# Rattus norvegicus Arap1 (Arf-GAP with Rho-GAP domain, ANK repeat and PH domain-containing protein 1)

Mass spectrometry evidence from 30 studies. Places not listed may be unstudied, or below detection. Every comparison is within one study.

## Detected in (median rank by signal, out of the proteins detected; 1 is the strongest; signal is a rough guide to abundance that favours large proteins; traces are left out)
lung	no. 1000 of 7600 (2 studies, 770 to 1200)
cardiac fibroblasts	no. 760 of 2800 (1 study)
bone marrow mesenchymal stromal cells	no. 1400 of 7300 (1 study)
cerebellar white matter	no. 1200 of 4900 (1 study)
prostate	no. 1200 of 3900 (1 study)
ovary	no. 1000 of 2400 (1 study)
cerebellum molecular layer	no. 1600 of 5100 (1 study)
left atrium	no. 1700 of 5600 (1 study)
right atrium	no. 1800 of 5700 (1 study)
right ventricle	no. 1800 of 5300 (1 study)
left ventricle	no. 1800 of 5400 (1 study)
cardiomyocyte-neuron co-culture	no. 1300 of 2500 (1 study)
neurointermediate lobe of pituitary	no. 2500 of 7400 (2 studies, 1900 to 3100)
INS-1E cells	no. 3000 of 10000 (1 study)
NR8383 cells	no. 2500 of 6000 (1 study)
astrocytes	no. 2000 of 3700 (1 study)
heart	no. 2600 of 5500 (2 studies, 2500 to 2700)
liver	no. 2600 of 4600 (3 studies, 1100 to 3700)
spinal cord	no. 3300 of 7100 (1 study)
hippocampus	no. 2900 of 5600 (3 studies, 2900 to 4500)
cultured neuronal cells	no. 3200 of 6300 (1 study)
cardiomyocytes	no. 2600 of 4200 (2 studies, 1500 to 3700)
frontal cortex	no. 3900 of 6700 (1 study)
heart primordium	no. 4800 of 7200 (1 study)
kidney	no. 4800 of 7300 (3 studies, 3000 to 5300)

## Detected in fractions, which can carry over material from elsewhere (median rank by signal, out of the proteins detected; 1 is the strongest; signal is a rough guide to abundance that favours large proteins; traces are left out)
INS-1E cells, cytoplasm	no. 1700 of 6800 (1 study)

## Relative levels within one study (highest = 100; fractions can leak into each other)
lung 100, skeletal muscle 32, kidney 28, testis 13
fractions of INS-1E cells: cytoplasm 100, whole 48, nucleus 10, membranes 7

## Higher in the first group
Tbx18 transduction vs GFP transduction [neonatal rat ventricular myocytes in culture]: 1.7-fold (n=5)

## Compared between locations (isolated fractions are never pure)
cardiac fibroblasts vs cardiomyocytes [Rattus norvegicus]: 3.1-fold higher (n=3)
cytoplasm vs total lysate [Rattus norvegicus INS-1E cells]: 1.6-fold higher (n=3)
membrane fraction vs total lysate [Rattus norvegicus INS-1E cells]: 8.3-fold lower (n=3)
nucleus vs total lysate [Rattus norvegicus INS-1E cells]: 5.2-fold lower (n=3)
lung vs kidney [Rattus norvegicus]: 3.1-fold higher (n=4)

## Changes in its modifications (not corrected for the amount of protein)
S431 and/or S434 phosphorylation (F1LM60): aripiprazole vs untreated [differentiated rat L6 myotubes]: quantified only in aripiprazole (n=4)
S725 phosphorylation (F1LM60): aripiprazole vs untreated [differentiated rat L6 myotubes]: 1.9-fold lower (n=4)
S725 phosphorylation (F1LM60): thapsigargin vs untreated [differentiated rat L6 myotubes]: 3.1-fold higher (n=4)